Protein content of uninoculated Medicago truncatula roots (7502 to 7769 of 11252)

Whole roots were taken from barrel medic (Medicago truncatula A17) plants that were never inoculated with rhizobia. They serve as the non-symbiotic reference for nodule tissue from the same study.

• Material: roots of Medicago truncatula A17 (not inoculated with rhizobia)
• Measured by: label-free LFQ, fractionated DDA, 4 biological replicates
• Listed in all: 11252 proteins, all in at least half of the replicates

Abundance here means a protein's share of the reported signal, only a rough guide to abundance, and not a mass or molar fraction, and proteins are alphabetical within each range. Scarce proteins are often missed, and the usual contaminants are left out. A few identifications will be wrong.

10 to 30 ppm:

| gene or accession | accession | description |
| --- | --- | --- |
| 11405547 | G7JK51 | Legumain |
| 11406280 | G7K591 | Phosphatidylinositol-3,4,5-trisphosphate 3-phosphatase |
| 11406426 | B7FHQ5 | Superoxide dismutase |
| 11407630 | G7IBQ9 | Isopenicillin N epimerase-like protein |
| 11407870 | G7K9D4 | Disease resistance protein (CC-NBS-LRR class) family protein |
| 11407917 | G7JIY3 | Putative ybaK/aminoacyl-tRNA synthetase-associated domain-containing protein |
| 11410692 | G7IJL6 | NDR1-like protein |
| 11412336 | G7K882 | Phosphoribulokinase |
| 11412383 | G7L9Q3 | N6-adenosine-methyltransferase MT-A70-like protein |
| 11412849 | G7KTA0 | Putative transferase, protein kinase RLK-Pelle-LRR-III family |
| 11413609 | G7IFT2 | Kinetochore NDC80-like protein |
| 11414216 | A0A0C3UJQ2 | Putative nucleotide-binding alpha-beta plait domain, SPOC-like domain-containing protein |
| 11414553 | G7I5V7 | WAT1-related protein |
| 11415473 | G7JGI0 | Protein phosphatase 2C family protein |
| 11416702 | G7KEY4 | Transmembrane-like protein |
| 11416913 | G7JRI0 | V-type proton ATPase subunit a |
| 11417401 | A2Q6H0 | Putative photosystem II |
| 11418485 | G7KUF1 | Exo-polyalpha-D-galacturonosidase-like protein |
| 11418994 | Q2HV72 | LysM type receptor kinase |
| 11421672 | G7J8X9 | CTC-interacting domain protein |
| 11422310 | G7ISZ4 | Putative peptidase S49, protease IV, peptidase S49, SppA, ClpP/crotonase-like protein |
| 11422513 | G7J6F8 | Multiple division site protein, putative |
| 11422765 | G7I7R0 | Putative transcription regulator IWS1 family |
| 11427094 | G7KG88 | Plant invertase/pectin methylesterase inhibitor |
| 11428114 | G7JVQ3 | HXXXD-type acyl-transferase family protein |
| 11428482 | G7JM48 | Putative amino acid transporter, transmembrane domain-containing protein |
| 11428508 | G7KR39 | AUGMIN subunit 5 |
| 11428820 | G7JB10 | TPX2 (Targeting protein for Xklp2) family protein |
| 11428948 | A0A0C3Y601 | Duplicated homeodomain protein |
| 11429232 | G7IL69 | Putative vinorine synthase |
| 11433870 | G7IPP0 | Chaperone DnaJ-domain protein |
| 11436098 | G7J3E3 | Dehydration-responsive protein RD22 |
| 11436625 | B7FK30 | DNA/RNA-binding protein Kin17, motif protein |
| 11437121 | G7KBG1 | Putative target SNARE coiled-coil domain-containing protein |
| 11438845 | G7KUS9 | Amidohydrolase family protein |
| 11439998 | G7KNZ9 | Putative transcription factor C2H2 family |
| 11441152 | G7IG90 | Putative transcription factor bHLH family |
| 11441294 | G7ILI7 | Maternal effect embryo arrest 18 protein |
| 11443345 | G7IP50 | Dopamine beta-monooxygenase, putative |
| 11446808 | Q2HTT4 | Protein kinase |
| 25480543 | A0A072TH01 | Maltose excess protein |
| 25481187 | A0A072TQH5 | Glycosyltransferase |
| 25482450 | A0A072VFD8 | Putative 43kDa postsynaptic protein |
| 25482524 | A0A072VG62 | Putative tRNA:m(4)X modification enzyme |
| 25482525 | G8A022 | 1-aminocyclopropane-1-carboxylate oxidase-like protein |
| 25483545 | A0A072VUE3 | Homogentisate phytyltransferase |
| 25484627 | A0A072VLX5 | Linker histone H1 and h5 family protein |
| 25485092 | A0A072W093 | Transmembrane protein 161AB, putative |
| 25485245 | A0A072VQK1 | Xyloglucan endotransglucosylase/hydrolase |
| 25485462 | G8A288 | Putative Rad60/SUMO-like domain-containing protein |
| 25486206 | B3U397 | Putative transcription factor WRKY family |
| 25487479 | A0A072VAX6 | ATP10 protein |
| 25488202 | A0A072V698 | Peroxidase |
| 25490165 | A0A072V374 | Transmembrane protein, putative |
| 25490550 | A0A072UW35 | Polyamine oxidase-like protein |
| 25491835 | A0A072UU39 | Plant invertase/pectin methylesterase inhibitor |
| 25493249 | A0A072UQ36 | Eukaryotic translation initiation factor-like protein |
| 25493500 | A0A072UR24 | Chromatin-binding protein |
| 25493828 | A0A072USA9 | Fucosyltransferase |
| 25494219 | A0A072UT31 | Casein kinase I-like protein |
| 25495443 | A0A072U5Y1 | LRR receptor-like Serine/Threonine-kinase plant, putative |
| 25496436 | A0A072UAX9 | Putative P-loop containing nucleoside triphosphate hydrolase |
| 25498157 | A0A072TYF2 | Phosphoglycerate mutase family protein |
| 25498754 | A0A072U0H4 | PHD finger alfin-like protein |
| 25499124 | A0A072UD53 | Putative pre-mRNA processing factor 4 (PRP4) |
| 25499506 | A0A072UEP1 | 7,8-dihydroneopterin aldolase |
| 25500910 | G7KQ30 | Mitochondral 37S ribosomal S27-like protein |
| 25502061 | A0A072TUH5 | Hydroxyproline-rich glycoprotein family protein |
| A0A072TMP6 | A0A072TMP6 | Myb transcription factor |
| A0A072U3A1 | A0A072U3A1 | Alpha/beta hydrolase family protein |
| A0A072UDJ9 | A0A072UDJ9 | 2OG-Fe(II) oxygenase family oxidoreductase |
| A0A072UKD0 | A0A072UKD0 | LRR receptor-like kinase |
| A0A072UPQ8 | A0A072UPQ8 | N-acetylglucosaminyl-phosphatidylinositol de-N-acetylase |
| A0A072V3L6 | A0A072V3L6 | Enoyl-(Acyl carrier) reductase |
| A0A072V659 | A0A072V659 | Membrin |
| A0A072VDX5 | A0A072VDX5 | Magnesium transporter |
| A0A072VFQ4 | A0A072VFQ4 | RNA-dependent RNA polymerase |
| A0A072VQJ4 | A0A072VQJ4 | Galactose oxidase/kelch repeat protein |
| A0A072W0Y4 | A0A072W0Y4 | Cysteine-rich receptor-kinase-like protein |
| A2Q5Z1 | A2Q5Z1 | General substrate transporter |
| G7J0G9 | G7J0G9 | DUF3128 family protein |
| G7J3F9 | G7J3F9 | E3 ubiquitin-protein ligase HERC2-like protein |
| G7J3V2 | G7J3V2 | F-box/LRR plant protein |
| G7JBF2 | G7JBF2 | Calmodulin-binding protein |
| G7JE53 | G7JE53 | Glycoside hydrolase family 17 protein |
| G7JK12 | G7JK12 | Filament-plant-like protein, putative |
| G7JNF7 | G7JNF7 | Pre-mRNA-processing protein 40C |
| G7JTA1 | G7JTA1 | Choline monooxygenase |
| G7K4Y5 | G7K4Y5 | Putative transcription factor WD40-like family |
| G7KBR1 | G7KBR1 | RNA recognition motif |
| G7KG68 | G7KG68 | Putative sec1-like protein |
| G7KN03 | G7KN03 | Serine/Threonine kinase family protein |
| G7KWC4 | G7KWC4 | Dirigent protein |
| G7L892 | G7L892 | Like-COV protein |
| G7L956 | G7L956 | ARID/bright DNA-binding domain protein |
| G7LDC1 | G7LDC1 | Coiled-coil vesicle tethering protein, putative |
| G7LEJ7 | G7LEJ7 | Flavin-containing monooxygenase |
| G7LHZ7 | G7LHZ7 | Glutathione peroxidase |
| I3RZN1 | I3RZN1 | NLI interacting factor-like phosphatase |
| I3SHR4 | I3SHR4 | Transmembrane protein, putative |
| I3T193 | I3T193 | 60S ribosomal protein L6 |
| MTR_1g031840 | A0A072VEX4 | RPAP1/MINIYO-like TPR repeats domain-containing protein |
| MTR_1g088610 | G7IF65 | Glycoside hydrolase family 1 protein |
| MTR_1g492940 | A0A072VN73 | Putative XS domain-containing protein |
| MTR_2g079310 | A0A072VAA8 | DUF2921 family protein |
| MTR_2g084630 | A0A072VAY9 | DNA/RNA helicase |
| MTR_3g085400 | G7JBZ7 | NLI interacting factor-like phosphatase |
| MTR_3g435040 | A0A072UUI6 | LRR and NB-ARC domain disease resistance protein |
| MTR_4g070380 | G7JHC6 | AdoMet-dependent rRNA methyltransferase Spb1 |
| MTR_4g071040 | G7JIL0 | Essential protein Yae1, amino-terminal protein |
| MTR_4g071900 | G7JJW4 | Kinesin-like protein |
| MTR_4g074960 | G7JNJ8 | Endoglucanase |
| MTR_5g026530 | G7K6Q9 | Putative transcription factor C2H2 family |
| MTR_7g077160 | G7L3M8 | Bowman birk trypsin inhibitor |
| MTR_7g087400 | G7L2P0 | Protein DETOXIFICATION |
| MTR_7g094560 | A0A072U1Z3 | Isoamylase-type starch debranching enzyme |
| MTR_7g109165 | A0A072UF68 | Syntaxin of plants protein |
| MTR_8g087660 | G7L7B1 | Uncharacterized protein |
| VPYL | D3J163 | Protein VAPYRIN-LIKE |

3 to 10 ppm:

| id | protein id | protein |
| --- | --- | --- |
| 11405602 | G7JND0 | Putative chromatin regulator PHD family |
| 11406165 | G7L7A0 | Heat shock transcription factor A4A |
| 11406566 | G7LAK9 | Ankyrin repeat plant-like protein |
| 11406993 | G7IVD5 | Putative Longin-like domain-containing protein |
| 11408294 | G7LGE1 | Calmodulin-domain kinase CDPK protein |
| 11408362 | G7IJA3 | Putative peptidase S1, PA clan |
| 11409612 | B7FMK3 | Putative ribosomal protein S4/S9 |
| 11409699 | G7IV57 | 60S ribosomal protein L10-2 |
| 11409703 | G7J7V0 | Transmembrane protein, putative |
| 11410999 | G7LDS7 | Dentin sialophosphoprotein, putative |
| 11411141 | G7KV13 | CASP-like protein |
| 11411380 | G7J2E1 | Laccase |
| 11411511 | G7KRQ4 | EF hand calcium-binding family protein |
| 11412074 | G7I803 | Putative transcription factor C2H2 family |
| 11413367 | G7JV45 | Costars family protein abracl protein |
| 11414031 | G7LGL0 | Ankyrin domain protein |
| 11414559 | G7I5Z0 | Glyoxal oxidase amino-terminal protein |
| 11416893 | G7L6P8 | Heavy metal transport/detoxification superfamily protein |
| 11417022 | G7LBD9 | Microtubule-associated protein 70-1 |
| 11417982 | G7LHV1 | Histidine kinase-, DNA gyrase B |
| 11418334 | G7JNZ3 | Flowering time control FCA-like protein |
| 11418545 | G7L726 | Global transcription factor group protein |
| 11418555 | G7L7W2 | Kinesin-like calmodulin-binding protein |
| 11419526 | G7J050 | Membrane-bound O-acyltransferase family MBOAT protein |
| 11419599 | G7IWL8 | Makorin RING-zinc-finger protein |
| 11420568 | G7K2G8 | N-acetyl-glutamate synthase |
| 11423547 | G7KMK4 | Octicosapeptide/phox/Bem1p family protein |
| 11424134 | G7L198 | Putative solute carrier family 35 member SLC35F1/F2/F6 |
| 11424997 | G8A1N5 | Chromosome condensation regulator RCC1 repeat protein |
| 11425451 | G7IJ66 | Zinc ion-binding protein |
| 11425464 | A7UQU9 | Homeodomain-like |
| 11426470 | G7KGB9 | LRR receptor-like kinase family protein |
| 11426496 | G7L9S6 | Putative glycerophosphodiester phosphodiesterase, protein kinase RLK-Pelle-LRK10L-2 family |
| 11427063 | G7KX98 | Putative tumor suppressing sub-chromosomal transferable candidate 4 |
| 11427488 | G7KNK3 | Putative alpha/Beta hydrolase |
| 11427599 | G7LE56 | Glucose-inhibited division family A protein |
| 11428206 | G7KVE4 | Metal tolerance-like protein |
| 11428397 | G7JUE5 | High chlorophyll fluorescence phenotype 173 protein |
| 11428612 | G7LHG7 | Transmembrane protein, putative |
| 11429490 | G7JC35 | PPR containing plant-like protein |
| 11429819 | G7I6Z9 | Alpha/beta hydrolase fold protein |
| 11429848 | G7K2X2 | Putative geranylgeranyl diphosphate reductase |
| 11431767 | G7L400 | Glucose-6-phosphate 1-epimerase |
| 11432935 | G7IS16 | Transmembrane protein, putative |
| 11433230 | G7JA60 | Purple acid phosphatase |
| 11433701 | G7KEK0 | DUF1296 family protein |
| 11433736 | G7KTC8 | RNA recognition motif |
| 11434604 | G7I3Y3 | Putative Zeta toxin domain, P-loop containing nucleoside triphosphate hydrolase |
| 11437037 | G7KCZ1 | Polygalacturonase/glycoside hydrolase family protein |
| 11437353 | G7J9I7 | Putative threonine--tRNA ligase |
| 11438547 | G7KPF4 | Putative Zinc finger, RanBP2-type |
| 11439958 | G7K7U7 | Transmembrane protein, putative |
| 11440551 | G7LB48 | ERD (Early-responsive to dehydration stress) family protein |
| 11441435 | Q1RU71 | Phosphoribosyltransferase |
| 11442979 | G7L1J3 | Cationic amino acid transporter 2, vacuolar protein |
| 11443640 | G7IID2 | Disease resistance protein (CC-NBS-LRR class) family protein |
| 11444032 | G7LBS1 | Putative mediator complex, subunit Med12 |
| 11445022 | G7L3A8 | Iron-regulated ABC transporter membrane component SufB |
| 11445314 | G7L730 | Glycosyltransferase family 92 protein |
| 25480282 | B7FKF1 | Putative transcription factor C2H2 family |
| 25480656 | A0A072THE8 | Albumin-2 protein |
| 25481877 | A0A072VE85 | Putative cadmium-transporting ATPase |
| 25482099 | A0A072VPM7 | Phospholipid/glycerol acyltransferase family protein |
| 25483149 | G7ZXV3 | Polygalacturonase inhibitor |
| 25483966 | A0A072VK40 | ABC transporter B family protein |
| 25484298 | A0A072VKL7 | Desacetoxyvindoline 4-hydroxylase, putative |
| 25485139 | A0A072W0G2 | Dyggve-melchior-clausen syndrome protein |
| 25486300 | A0A072V6R5 | Cleavage and polyadenylation specificity factor CPSF30 |
| 25488025 | A0A072VE06 | Mediator of RNA polymerase II transcription subunit 33A |
| 25488552 | G7ZZF5 | Transmembrane protein, putative |
| 25489333 | A0A072UZ65 | NAD(P)-binding rossmann-fold protein |
| 25489345 | A0A072V034 | Putative pentapeptide |
| 25489731 | A0A072VB56 | Methyltransferase PMT26-like protein, putative |
| 25489880 | A0A072V1C8 | ENTH/VHS/GAT family protein |
| 25491144 | A0A072V0Z0 | Dual specificity phosphatase family protein |
| 25491424 | A0A072USI1 | Putative CRAL-TRIO lipid binding domain, GOLD domain, CRAL/TRIO domain-containing protein |
| 25492274 | I3T694 | Mitochondrial inner membrane protease ATP23 |
| 25493876 | A0A072URM7 | Dentin sialophosphoprotein-like protein, putative |
| 25495019 | A0A072UFX4 | OSBP(Oxysterol-binding protein)-related protein 1C |
| 25495178 | A0A072U697 | Metal-dependent phosphohydrolase |
| 25495297 | A0A072U7B4 | Death receptor interacting protein, putative |
| 25495705 | A0A072U8L1 | Putative HAUS augmin-like complex subunit 6 |
| 25495874 | A0A072UIG3 | Putative exodeoxyribonuclease I |
| 25498227 | A0A072TYS8 | Dual specificity phosphatase-like protein |
| 25498497 | I3TAJ6 | NAD(P)-binding rossmann-fold protein |
| 25499537 | A0A072U3J9 | Gibberellin receptor GID1, putative |
| 25500369 | A0A072TL70 | Mediator of RNA polymerase II transcription subunit 6 |
| 25500629 | A0A072TYF3 | D-arabinono-1,4-lactone oxidase-like protein |
| 25501138 | A0A072TQT8 | Chlorophyll(Ide) B reductase, putative |
| 25501228 | A0A072TPW1 | F-box/RNI/FBD-like domain protein |
| 25501768 | A0A072TSY0 | Amidase C869.01-like protein, putative |
| A0A072TVL0 | A0A072TVL0 | MAP kinase organizer 1 |
| A0A072U3U4 | A0A072U3U4 | Uncharacterized protein |
| A0A072U7V7 | A0A072U7V7 | Short-chain dehydrogenase/reductase |
| A0A072UCK9 | A0A072UCK9 | Putative senescence/spartin-associated |
| A0A072UDX2 | A0A072UDX2 | Receptor-like serine/threonine-protein kinase |
| A0A072US01 | A0A072US01 | Structural maintenance of chromosomes domain protein |
| A0A072UU43 | A0A072UU43 | Cell number regulator-like protein |
| A0A072UXI6 | A0A072UXI6 | Calmodulin-binding receptor-like cytoplasmic kinase |
| A0A072V4E1 | A0A072V4E1 | Lysine ketoglutarate reductase trans-splicing-like protein |
| A0A072VC31 | A0A072VC31 | Glycoside hydrolase family 17 protein |
| A0A072VDE7 | A0A072VDE7 | Golgi SNAP receptor complex member 1 |
| A0A072VJY0 | A0A072VJY0 | Phenazine biosynthesis PhzC/PhzF family protein |
| A0A072VKB9 | A0A072VKB9 | RING/U-box protein |
| A2Q3J8 | A2Q3J8 | CTP synthase |
| G7I3R5 | G7I3R5 | Casein kinase I-like protein |
| G7I9J7 | G7I9J7 | Putative aminoacyltransferase, E1 ubiquitin-activating enzyme |
| G7IB17 | G7IB17 | DEAD-box helicase family protein |
| G7IF09 | G7IF09 | Uncharacterized protein |
| G7IGA8 | G7IGA8 | FPL domain-containing protein |
| G7IHX8 | G7IHX8 | DNA repair-like proteinRadA |
| G7IPG0 | G7IPG0 | Putative membralin |
| G7IQH3 | G7IQH3 | Putative hydrolase |
| G7IS39 | G7IS39 | Phospholipid-transporting ATPase |
| G7ISD6 | G7ISD6 | Glyoxysomal processing protease, glyoxysomal-like protein |
| G7IWE5 | G7IWE5 | Flavonoid hydroxylase |
| G7J2J5 | G7J2J5 | LRR receptor-like kinase |
| G7JCB7 | G7JCB7 | Putative ubiquitinyl hydrolase 1 |
| G7JE65 | G7JE65 | Putative transcription factor C2H2 family |
| G7JR41 | G7JR41 | Pectin acetylesterase |
| G7JXC8 | G7JXC8 | Putative ribosomal RNA-processing protein |
| G7K4W2 | G7K4W2 | Putative DAZ-associated protein 1, RNA recognition motif 2 |
| G7K6G9 | G7K6G9 | Putative P-loop containing nucleoside triphosphate hydrolase |
| G7KP96 | G7KP96 | DNA (cytosine-5)-methyltransferase |
| G7KSF8 | G7KSF8 | Poly(RC)-binding-like protein |
| G7KTA4 | G7KTA4 | Nucleolar complex-associated protein |
| G7KWE0 | G7KWE0 | Phosphatidylcholine-sterol acyltransferase |
| G7L191 | G7L191 | Putative transcription factor WD40-like family |
| G7LBR2 | G7LBR2 | Putative PA domain, presenilin/signal peptide peptidase |
| G7LE68 | G7LE68 | Phosphoethanolamine N-methyltransferase |
| G8A1A5 | G8A1A5 | Pre-mRNA-splicing factor RSE1-like protein |
| I3SZ44 | I3SZ44 | Defensin-like protein |
| MTR_1g096410 | A0A072VP15 | DnaJ heat shock amino-terminal domain protein |
| MTR_1g110110 | G7IC74 | Wall associated kinase-like protein |
| MTR_2g098920 | G7IHU9 | FAR-RED impaired response-like protein |
| MTR_3g096830 | G8A1P0 | Putative amino acid transporter, transmembrane domain-containing protein |
| MTR_4g026450 | G7JFX0 | Putative cadmium-transporting ATPase |
| MTR_4g051350 | G7JH54 | 50S ribosomal protein L33 |
| MTR_4g083460 | G7JIP7 | Peroxisome biogenesis factor 1 |
| MTR_4g083690 | G7JIR9 | Cyclin-T1-like protein |
| MTR_4g127370 | G7JUA1 | Alpha-L-fucosidase |
| MTR_4g128240 | G7JVG8 | Rubisco methyltransferase family protein |
| MTR_5g012525 | A0A072UCW9 | Scavenger mRNA decapping enzyme carboxy-term-binding protein |
| MTR_5g055680 | G7K0G3 | Flavonol synthase/flavanone 3-hydroxylase |
| MTR_5g059390 | G7K8Y3 | Formate-tetrahydrofolate ligase |
| MTR_6g084910 | A0A072UD98 | Cytochrome P450 family protein |
| MTR_7g099210 | G7KYK1 | Putative transcription factor WD40-like family |
| MTR_8g065650 | G7LG66 | Transmembrane amino acid transporter family protein |
| RDN1 | E9KID2 | Hydroxyproline O-arabinosyltransferase RDN1 |